== ROHU_036641 Tubulin alpha chain, Labeo rohita [A0A498N052] ==

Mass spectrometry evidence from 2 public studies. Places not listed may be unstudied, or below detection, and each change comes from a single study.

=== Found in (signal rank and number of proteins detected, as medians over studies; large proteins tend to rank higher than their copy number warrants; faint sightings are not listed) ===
  intestine; rank 32 of 2000 (1 study)
  kidney; rank 310 of 820 (1 study)
  kidney (Labeo rohita with Edwardsiella tarda); rank 320 of 660 (1 study)